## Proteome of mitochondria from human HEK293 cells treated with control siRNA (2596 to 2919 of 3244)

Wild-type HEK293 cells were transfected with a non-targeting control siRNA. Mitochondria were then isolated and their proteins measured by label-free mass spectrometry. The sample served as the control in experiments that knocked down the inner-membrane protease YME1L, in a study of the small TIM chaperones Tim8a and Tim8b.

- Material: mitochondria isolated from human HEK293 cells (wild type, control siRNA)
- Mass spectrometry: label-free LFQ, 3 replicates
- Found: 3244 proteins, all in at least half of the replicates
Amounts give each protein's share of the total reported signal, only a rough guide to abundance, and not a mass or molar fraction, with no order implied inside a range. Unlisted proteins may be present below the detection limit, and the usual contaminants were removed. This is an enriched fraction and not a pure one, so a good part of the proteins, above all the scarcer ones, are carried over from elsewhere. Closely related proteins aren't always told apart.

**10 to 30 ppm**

| symbol | accession | name |
| --- | --- | --- |
| AASDHPPT | Q9NRN7 | L-aminoadipate-semialdehyde dehydrogenase-phosphopantetheinyl transferase |
| ABCB8 | Q9NUT2 | Mitochondrial potassium channel ATP-binding subunit |
| ADISSP | Q9GZN8 | Adipose-secreted signaling protein |
| AGPAT4 | Q9NRZ5 | 1-acyl-sn-glycerol-3-phosphate acyltransferase delta |
| AGTRAP | Q6RW13 | Type-1 angiotensin II receptor-associated protein |
| AIDA | Q96BJ3 | Axin interactor, dorsalization-associated protein |
| AKT2 | P31751 | RAC-beta serine/threonine-protein kinase |
| ANGEL2 | Q5VTE6 | Protein angel homolog 2 |
| AP2S1 | P53680 | AP-2 complex subunit sigma |
| AP3M1 | Q9Y2T2 | AP-3 complex subunit mu-1 |
| APC | P25054 | Adenomatous polyposis coli protein |
| APH1A | Q96BI3 | Gamma-secretase subunit APH-1A |
| APOE | P02649 | Apolipoprotein E |
| ARCN1 | P48444 | Coatomer subunit delta |
| ARVCF | O00192 | Splicing regulator ARVCF |
| ATL1 | Q8WXF7 | Atlastin-1 |
| ATP13A3 | Q9H7F0 | Polyamine-transporting ATPase 13A3 |
| B3GLCT | Q6Y288 | Beta-1,3-glucosyltransferase |
| B4GALT1 | P15291 | Beta-1,4-galactosyltransferase 1 |
| BAG3 | O95817 | BAG family molecular chaperone regulator 3 |
| BCAT1 | P54687 | Branched-chain-amino-acid aminotransferase, cytosolic |
| BCCIP | Q9P287 | BRCA2 and CDKN1A-interacting protein |
| BLOC1S1 | P78537 | Biogenesis of lysosome-related organelles complex 1 subunit 1 |
| BNIP3L/BNIP3 | O60238 | BCL2/adenovirus E1B 19 kDa protein-interacting protein 3-like |
| BUD31 | P41223 | Protein BUD31 homolog |
| BZW2 | Q9Y6E2 | eIF5-mimic protein 1 |
| C2CD2L | O14523 | Phospholipid transfer protein C2CD2L |
| C2CD5 | Q86YS7 | C2 domain-containing protein 5 |
| CA2 | P00918 | Carbonic anhydrase 2 |
| CANT1 | Q8WVQ1 | Soluble calcium-activated nucleotidase 1 |
| CCDC124 | Q96CT7 | Coiled-coil domain-containing protein 124 |
| CCDC8 | Q9H0W5 | Coiled-coil domain-containing protein 8 |
| CCNY | Q8ND76 | Cyclin-Y |
| CDR2 | Q01850 | Cerebellar degeneration-related protein 2 |
| CENPF | P49454 | Centromere protein F |
| CHLSN | Q9BRJ6 | Protein cholesin |
| CKAP2 | Q8WWK9 | Cytoskeleton-associated protein 2 |
| CLN3 | Q13286 | Battenin |
| CNNM4 | Q6P4Q7 | Metal transporter CNNM4 |
| COL4A2 | P08572 | Collagen alpha-2(IV) chain |
| COMMD4 | Q9H0A8 | COMM domain-containing protein 4 |
| COTL1 | Q14019 | Coactosin-like protein |
| CRELD1 | Q96HD1 | Protein disulfide isomerase CRELD1 |
| CSNK1A1/CSNK1A1L | P48729 | Casein kinase I isoform alpha |
| CUL3 | Q13618 | Cullin-3 |
| CYBA | P13498 | Cytochrome b-245 light chain |
| DEK | P35659 | Protein DEK |
| DGAT1 | O75907 | Diacylglycerol O-acyltransferase 1 |
| DGKE | P52429 | Diacylglycerol kinase epsilon |
| DKC1 | O60832 | H/ACA ribonucleoprotein complex subunit DKC1 |
| DNPEP | Q9ULA0 | Aspartyl aminopeptidase |
| DTD1 | Q8TEA8 | D-aminoacyl-tRNA deacylase 1 |
| DTNA | Q9Y4J8 | Dystrobrevin alpha |
| EDC3 | Q96F86 | Enhancer of mRNA-decapping protein 3 |
| EIF4G3 | O43432 | Eukaryotic translation initiation factor 4 gamma 3 |
| EPB41L5 | Q9HCM4 | Band 4.1-like protein 5 |
| EPN2 | O95208 | Epsin-2 |
| ERICH5 | Q6P6B1 | Glutamate-rich protein 5 |
| ESRRA | P11474 | Steroid hormone receptor ERR1 |
| FAM185A | Q8N0U4 | Protein FAM185A |
| FAM234A | Q9H0X4 | Protein FAM234A |
| FAM234B | A2RU67 | Protein FAM234B |
| FAM241A | Q8N8J7 | Uncharacterized protein FAM241A |
| FAM98B | Q52LJ0 | Protein FAM98B |
| FARP2 | O94887 | FERM, ARHGEF and pleckstrin domain-containing protein 2 |
| FBN2 | P35556 | Fibrillin-2 |
| FIBP | O43427 | Acidic fibroblast growth factor intracellular-binding protein |
| FKBP15 | Q5T1M5 | FK506-binding protein 15 |
| FKBP7 | Q9Y680 | Peptidyl-prolyl cis-trans isomerase FKBP7 |
| FLII | Q13045 | Protein flightless-1 homolog |
| FMN2 | Q9NZ56 | Formin-2 |
| FMR1 | Q06787 | Fragile X messenger ribonucleoprotein 1 |
| FNBP1L | Q5T0N5 | Formin-binding protein 1-like |
| FNDC3B | Q53EP0 | Fibronectin type III domain-containing protein 3B |
| G3BP2 | Q9UN86 | Ras GTPase-activating protein-binding protein 2 |
| GAR1 | Q9NY12 | H/ACA ribonucleoprotein complex subunit 1 |
| GBF1 | Q92538 | Golgi-specific brefeldin A-resistance guanine nucleotide exchange factor 1 |
| GDI1 | P31150 | Rab GDP dissociation inhibitor alpha |
| GET3 | O43681 | ATPase GET3 |
| GIGYF2 | Q6Y7W6 | GRB10-interacting GYF protein 2 |
| GLCE | O94923 | D-glucuronyl C5-epimerase |
| GLS2 | Q9UI32 | Glutaminase liver isoform, mitochondrial |
| GMFB | P60983 | Glia maturation factor beta |
| GNG4 | P50150 | Guanine nucleotide-binding protein G(I)/G(S)/G(O) subunit gamma-4 |
| GNG5 | P63218 | Guanine nucleotide-binding protein G(I)/G(S)/G(O) subunit gamma-5 |
| GNPDA1 | P46926 | Glucosamine-6-phosphate deaminase 1 |
| GOLGA7 | Q7Z5G4 | Golgin subfamily A member 7 |
| GOPC | Q9HD26 | Golgi-associated PDZ and coiled-coil motif-containing protein |
| GPAT3 | Q53EU6 | Glycerol-3-phosphate acyltransferase 3 |
| GPRIN1 | Q7Z2K8 | G protein-regulated inducer of neurite outgrowth 1 |
| GPX8 | Q8TED1 | Probable glutathione peroxidase 8 |
| HBS1L | Q9Y450 | HBS1-like protein |
| HDAC1 | Q13547 | Histone deacetylase 1 |
| HMGA2 | P52926 | High mobility group protein HMGI-C |
| HMOX1 | P09601 | Heme oxygenase 1 |
| HNRNPH2 | P55795 | Heterogeneous nuclear ribonucleoprotein H2 |
| HS6ST2 | Q96MM7 | Heparan-sulfate 6-O-sulfotransferase 2 |
| HYPK | Q9NX55 | Huntingtin-interacting protein K |
| ICMT | O60725 | Protein-S-isoprenylcysteine O-methyltransferase |
| INF2 | Q27J81 | Inverted formin-2 |
| INPP5A | Q14642 | Inositol polyphosphate-5-phosphatase A |
| IRF2BP1 | Q8IU81 | Interferon regulatory factor 2-binding protein 1 |
| ITCH | Q96J02 | E3 ubiquitin-protein ligase Itchy homolog |
| ITPA | Q9BY32 | Inosine triphosphate pyrophosphatase |
| JAG2 | Q9Y219 | Protein jagged-2 |
| KIAA0319L | Q8IZA0 | Dyslexia-associated protein KIAA0319-like protein |
| KIF2A | O00139 | Kinesin-like protein KIF2A |
| KIF2C | Q99661 | Kinesin-like protein KIF2C |
| KIFBP | Q96EK5 | KIF-binding protein |
| KLHL15 | Q96M94 | Kelch-like protein 15 |
| LDAH | Q9H6V9 | Lipid droplet-associated hydrolase |
| LEMD3 | Q9Y2U8 | Inner nuclear membrane protein Man1 |
| LRFN1 | Q9P244 | Leucine-rich repeat and fibronectin type III domain-containing protein 1 |
| LSM12 | Q3MHD2 | Protein LSM12 |
| MAN1A1 | P33908 | Mannosyl-oligosaccharide 1,2-alpha-mannosidase IA |
| MAP2K2 | P36507 | Dual specificity mitogen-activated protein kinase kinase 2 |
| MAPRE2 | Q15555 | Microtubule-associated protein RP/EB family member 2 |
| MARK2 | Q7KZI7 | Serine/threonine-protein kinase MARK2 |
| MARVELD2 | Q8N4S9 | MARVEL domain-containing protein 2 |
| MCAM | P43121 | Cell surface glycoprotein MUC18 |
| MCEE | Q96PE7 | Methylmalonyl-CoA epimerase, mitochondrial |
| MDK | P21741 | Midkine |
| METTL9 | Q9H1A3 | Protein-L-histidine N-pros-methyltransferase |
| MFSD8 | Q8NHS3 | Major facilitator superfamily domain-containing protein 8 |
| MID1 | O15344 | E3 ubiquitin-protein ligase Midline-1 |
| MIGA1 | Q8NAN2 | Mitoguardin 1 |
| MMS19 | Q96T76 | MMS19 nucleotide excision repair protein homolog |
| MORF4L2 | Q15014 | Mortality factor 4-like protein 2 |
| MOXD1 | Q6UVY6 | DBH-like monooxygenase protein 1 |
| MPDZ | O75970 | Multiple PDZ domain protein |
| MPI | P34949 | Mannose-6-phosphate isomerase |
| MPP2 | Q14168 | MAGUK p55 subfamily member 2 |
| MRTO4 | Q9UKD2 | mRNA turnover protein 4 homolog |
| MSH2 | P43246 | DNA mismatch repair protein Msh2 |
| MSRA | Q9UJ68 | Mitochondrial peptide methionine sulfoxide reductase |
| MTA1 | Q13330 | Metastasis-associated protein MTA1 |
| MTFR2 | Q6P444 | Mitochondrial fission regulator 2 |
| MTRFR | Q9H3J6 | Mitochondrial translation release factor in rescue |
| MYCBP | Q99417 | c-Myc-binding protein |
| MYG1 | Q9HB07 | MYG1 exonuclease |
| MYO1E | Q12965 | Unconventional myosin-Ie |
| NAA50 | Q9GZZ1 | N-alpha-acetyltransferase 50 |
| NAT14 | Q8WUY8 | Probable N-acetyltransferase 14 |
| NCAPH | Q15003 | Condensin complex subunit 2 |
| NHLRC3 | Q5JS37 | NHL repeat-containing protein 3 |
| NIBAN1 | Q9BZQ8 | Protein Niban 1 |
| NOB1 | Q9ULX3 | RNA-binding protein NOB1 |
| NOTCH1 | P46531 | Neurogenic locus notch homolog protein 1 |
| NPLOC4 | Q8TAT6 | Nuclear protein localization protein 4 homolog |
| NRAS | P01111 | GTPase NRas |
| NSUN3 | Q9H649 | tRNA (cytosine(34)-C(5))-methyltransferase, mitochondrial |
| PAFAH1B2 | P68402 | Platelet-activating factor acetylhydrolase IB subunit alpha2 |
| PAIP1 | Q9H074 | Polyadenylate-binding protein-interacting protein 1 |
| PARVA | Q9NVD7 | Alpha-parvin |
| PBXIP1 | Q96AQ6 | Pre-B-cell leukemia transcription factor-interacting protein 1 |
| PCLAF | Q15004 | PCNA-associated factor |
| PDCD6 | O75340 | Programmed cell death protein 6 |
| PDCL3 | Q9H2J4 | Phosducin-like protein 3 |
| PDLIM7 | Q9NR12 | PDZ and LIM domain protein 7 |
| PDS5A | Q29RF7 | Sister chromatid cohesion protein PDS5 homolog A |
| PEX1 | O43933 | Peroxisomal ATPase PEX1 |
| PFDN5 | Q99471 | Prefoldin subunit 5 |
| PGM2 | Q96G03 | Phosphopentomutase |
| PKN3 | Q6P5Z2 | Serine/threonine-protein kinase N3 |
| PLCB1 | Q9NQ66 | 1-phosphatidylinositol 4,5-bisphosphate phosphodiesterase beta-1 |
| PLS1 | Q14651 | Plastin-1 |
| PLSCR1 | O15162 | Phospholipid scramblase 1 |
| PM20D2 | Q8IYS1 | Xaa-Arg dipeptidase |
| PNPLA8 | Q9NP80 | Calcium-independent phospholipase A2-gamma |
| POLR1C | O15160 | DNA-directed RNA polymerases I and III subunit RPAC1 |
| POLR2E | P19388 | DNA-directed RNA polymerases I, II, and III subunit RPABC1 |
| POMGNT2 | Q8NAT1 | Protein O-linked-mannose beta-1,4-N-acetylglucosaminyltransferase 2 |
| PPIC | P45877 | Peptidyl-prolyl cis-trans isomerase C |
| PPP2R5C | Q13362 | Serine/threonine-protein phosphatase 2A 56 kDa regulatory subunit gamma isoform |
| PRELID1 | Q9Y255 | PRELI domain-containing protein 1, mitochondrial |
| PRKAB1 | Q9Y478 | 5'-AMP-activated protein kinase subunit beta-1 |
| PRKAR2B | P31323 | cAMP-dependent protein kinase type II-beta regulatory subunit |
| PSMB1 | P20618 | Proteasome subunit beta type-1 |
| PSMD9 | O00233 | 26S proteasome non-ATPase regulatory subunit 9 |
| PTDSS2 | Q9BVG9 | Phosphatidylserine synthase 2 |
| PTPA | Q15257 | Serine/threonine-protein phosphatase 2A activator |
| PTPRS | Q13332 | Receptor-type tyrosine-protein phosphatase S |
| PXMP2 | Q9NR77 | Peroxisomal membrane protein 2 |
| PYURF | Q96I23 | Protein preY, mitochondrial |
| RAB11FIP5 | Q9BXF6 | Rab11 family-interacting protein 5 |
| RAB39A | Q14964 | Ras-related protein Rab-39A |
| RETREG3 | Q86VR2 | Reticulophagy regulator 3 |
| RFC2 | P35250 | Replication factor C subunit 2 |
| RMDN2 | Q96LZ7 | Regulator of microtubule dynamics protein 2 |
| RNF170 | Q96K19 | E3 ubiquitin-protein ligase RNF170 |
| ROR2 | Q01974 | Tyrosine-protein kinase transmembrane receptor ROR2 |
| RUSF1 | Q96GQ5 | RUS family member 1 |
| SCFD2 | Q8WU76 | Sec1 family domain-containing protein 2 |
| SDK2 | Q58EX2 | Protein sidekick-2 |
| SF1 | Q15637 | Splicing factor 1 |
| SF3B4 | Q15427 | Splicing factor 3B subunit 4 |
| SH3GL1 | Q99961 | Endophilin-A2 |
| SH3GLB2 | Q9NR46 | Endophilin-B2 |
| SHTN1 | A0MZ66 | Shootin-1 |
| SIRT2 | Q8IXJ6 | NAD-dependent protein deacetylase sirtuin-2 |
| SLC12A7 | Q9Y666 | Solute carrier family 12 member 7 |
| SLC12A9 | Q9BXP2 | Solute carrier family 12 member 9 |
| SLC19A1 | P41440 | Reduced folate transporter |
| SLC25A28 | Q96A46 | Mitoferrin-2 |
| SLC25A33 | Q9BSK2 | Solute carrier family 25 member 33 |
| SLC25A46 | Q96AG3 | Mitochondrial outer membrane protein SLC25A46 |
| SLC26A6 | Q9BXS9 | Solute carrier family 26 member 6 |
| SLC30A5 | Q8TAD4 | Proton-coupled zinc antiporter SLC30A5 |
| SLC5A3 | P53794 | Sodium/myo-inositol cotransporter |
| SLC9A1 | P19634 | Sodium/hydrogen exchanger 1 |
| SMARCA5 | O60264 | SWI/SNF-related matrix-associated actin-dependent regulator of chromatin subfamily A member 5 |
| SMARCC1 | Q92922 | SWI/SNF complex subunit SMARCC1 |
| SMN1 | Q16637 | Survival motor neuron protein |
| SMU1 | Q2TAY7 | WD40 repeat-containing protein SMU1 |
| SNAPIN | O95295 | SNARE-associated protein Snapin |
| SNRPA1 | P09661 | U2 small nuclear ribonucleoprotein A' |
| SNW1 | Q13573 | SNW domain-containing protein 1 |
| SON | P18583 | Protein SON |
| SPPL2A | Q8TCT8 | Signal peptide peptidase-like 2A |
| STAT3 | P40763 | Signal transducer and activator of transcription 3 |
| STRN | O43815 | Striatin |
| STX10 | O60499 | Syntaxin-10 |
| SUGT1 | Q9Y2Z0 | Protein SGT1 homolog |
| SULT1A4/SULT1A3 | P0DMN0 | Sulfotransferase 1A4 |
| TAP2 | Q03519 | Antigen peptide transporter 2 |
| TBC1D24 | Q9ULP9 | TBC1 domain family member 24 |
| THOC3 | Q96J01 | THO complex subunit 3 |
| THOP1 | P52888 | Thimet oligopeptidase |
| THRAP3 | Q9Y2W1 | Thyroid hormone receptor-associated protein 3 |
| TMEM177 | Q53S58 | Transmembrane protein 177 |
| TMEM263 | Q8WUH6 | Transmembrane protein 263 |
| TMUB2 | Q71RG4 | Transmembrane and ubiquitin-like domain-containing protein 2 |
| TOR1B | O14657 | Torsin-1B |
| TPD52 | P55327 | Tumor protein D52 |
| TPR | P12270 | Nucleoprotein TPR |
| TRRAP | Q9Y4A5 | Transformation/transcription domain-associated protein |
| TSPAN13 | O95857 | Tetraspanin-13 |
| TTC17 | Q96AE7 | Tetratricopeptide repeat protein 17 |
| TXLNG | Q9NUQ3 | Gamma-taxilin |
| UBTD2/UBTD1 | Q8WUN7 | Ubiquitin domain-containing protein 2 |
| UCHL5 | Q9Y5K5 | Ubiquitin carboxyl-terminal hydrolase isozyme L5 |
| UGGT2 | Q9NYU1 | UDP-glucose:glycoprotein glucosyltransferase 2 |
| UGP2 | Q16851 | UTP--glucose-1-phosphate uridylyltransferase |
| UNC45A | Q9H3U1 | Protein unc-45 homolog A |
| UNC93B1 | Q9H1C4 | Protein unc-93 homolog B1 |
| USP14 | P54578 | Ubiquitin carboxyl-terminal hydrolase 14 |
| VPS18 | Q9P253 | Vacuolar protein sorting-associated protein 18 homolog |
| VTI1A | Q96AJ9 | Vesicle transport through interaction with t-SNAREs homolog 1A |
| WASH6P/WASH3P/WASH2P | Q9NQA3 | WAS protein family homolog 6 |
| WDR11 | Q9BZH6 | WD repeat-containing protein 11 |
| WDR7 | Q9Y4E6 | WD repeat-containing protein 7 |
| WFS1 | O76024 | Wolframin |
| WLS | Q5T9L3 | Protein wntless homolog |
| YIPF4 | Q9BSR8 | Protein YIPF4 |
| ZDHHC5 | Q9C0B5 | Palmitoyltransferase ZDHHC5 |

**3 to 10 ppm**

| symbol | protein id | name |
| --- | --- | --- |
| ACOT7 | O00154 | Cytosolic acyl coenzyme A thioester hydrolase |
| ADAM17 | P78536 | Disintegrin and metalloproteinase domain-containing protein 17 |
| ADH5 | P11766 | Alcohol dehydrogenase class-3 |
| ALG9 | Q9H6U8 | Alpha-1,2-mannosyltransferase ALG9 |
| ANTKMT | Q9BQD7 | Adenine nucleotide translocase lysine N-methyltransferase |
| ARL6 | Q9H0F7 | ADP-ribosylation factor-like protein 6 |
| ARPC4 | P59998 | Actin-related protein 2/3 complex subunit 4 |
| ARRB2 | P32121 | Beta-arrestin-2 |
| ATP13A2 | Q9NQ11 | Polyamine-transporting ATPase 13A2 |
| C1orf198 | Q9H425 | Uncharacterized protein C1orf198 |
| CASP3 | P42574 | Caspase-3 |
| CDK2/CDK3 | P24941 | Cyclin-dependent kinase 2 |
| CDK5 | Q00535 | Cyclin-dependent kinase 5 |
| CETN2 | P41208 | Centrin-2 |
| DDX46 | Q7L014 | Probable ATP-dependent RNA helicase DDX46 |
| DHX57 | Q6P158 | Putative ATP-dependent RNA helicase DHX57 |
| DNAAF5 | Q86Y56 | Dynein axonemal assembly factor 5 |
| ENSA | O43768 | Alpha-endosulfine |
| FBXL20 | Q96IG2 | F-box/LRR-repeat protein 20 |
| FHOD1 | Q9Y613 | FH1/FH2 domain-containing protein 1 |
| GALNS | P34059 | N-acetylgalactosamine-6-sulfatase |
| GALNT14 | Q96FL9 | Polypeptide N-acetylgalactosaminyltransferase 14 |
| GLYR1 | Q49A26 | Cytokine-like nuclear factor N-PAC |
| IRF2BP2 | Q7Z5L9 | Interferon regulatory factor 2-binding protein 2 |
| KIAA1191 | Q96A73 | Putative monooxygenase p33MONOX |
| KPNA1 | P52294 | Importin subunit alpha-5 |
| LPP | Q93052 | Lipoma-preferred partner |
| LRRC8E | Q6NSJ5 | Volume-regulated anion channel subunit LRRC8E |
| LYRM1 | O43325 | LYR motif-containing protein 1 |
| MAGI1 | Q96QZ7 | Membrane-associated guanylate kinase, WW and PDZ domain-containing protein 1 |
| MAGOHB/MAGOH | Q96A72 | Protein mago nashi homolog 2 |
| MFAP3 | P55082 | Microfibril-associated glycoprotein 3 |
| MICALL1 | Q8N3F8 | MICAL-like protein 1 |
| NUDT21 | O43809 | Cleavage and polyadenylation specificity factor subunit 5 |
| OGFOD3 | Q6PK18 | 2-oxoglutarate and iron-dependent oxygenase domain-containing protein 3 |
| PAG1 | Q9NWQ8 | Phosphoprotein associated with glycosphingolipid-enriched microdomains 1 |
| PEG10 | Q86TG7 | Retrotransposon-derived protein PEG10 |
| PLCD3 | Q8N3E9 | 1-phosphatidylinositol 4,5-bisphosphate phosphodiesterase delta-3 |
| PLD1 | Q13393 | Phospholipase D1 |
| PLEKHA7 | Q6IQ23 | Pleckstrin homology domain-containing family A member 7 |
| PPP1R7 | Q15435 | Protein phosphatase 1 regulatory subunit 7 |
| PURA | Q00577 | Transcriptional activator protein Pur-alpha |
| QPCTL | Q9NXS2 | Glutaminyl-peptide cyclotransferase-like protein |
| RAB29 | O14966 | Ras-related protein Rab-7L1 |
| RHBDF2 | Q6PJF5 | Inactive rhomboid protein 2 |
| RPL34 | P49207 | Large ribosomal subunit protein eL34 |
| SAR1B | Q9Y6B6 | Small COPII coat GTPase SAR1B |
| SEPTIN8 | Q92599 | Septin-8 |
| SKIC3 | Q6PGP7 | Superkiller complex protein 3 |
| SLC25A14 | O95258 | Brain mitochondrial carrier protein 1 |
| SMIM11 | P58511 | Small integral membrane protein 11 |
| SRP72 | O76094 | Signal recognition particle subunit SRP72 |
| STRN3 | Q13033 | Striatin-3 |
| SUN1 | O94901 | SUN domain-containing protein 1 |
| SV2A | Q7L0J3 | Synaptic vesicle glycoprotein 2A |
| SYBU | Q9NX95 | Syntabulin |
| TAOK3 | Q9H2K8 | Serine/threonine-protein kinase TAO3 |
| TCF25 | Q9BQ70 | Ribosome quality control complex subunit TCF25 |
| TIAL1 | Q01085 | Nucleolysin TIAR |
| TPD52L1 | Q16890 | Tumor protein D53 |
| TRAF2 | Q12933 | TNF receptor-associated factor 2 |
| TRIM26 | Q12899 | Tripartite motif-containing protein 26 |
| UBE2C | O00762 | Ubiquitin-conjugating enzyme E2 C |
| UBE2T | Q9NPD8 | Ubiquitin-conjugating enzyme E2 T |
| VPS13C | Q709C8 | Intermembrane lipid transfer protein VPS13C |
| VPS4B | O75351 | Vacuolar protein sorting-associated protein 4B |
| YKT6 | O15498 | Synaptobrevin homolog YKT6 |
| ZDHHC20 | Q5W0Z9 | Palmitoyltransferase ZDHHC20 |
| ZSWIM8 | A7E2V4 | Zinc finger SWIM domain-containing protein 8 |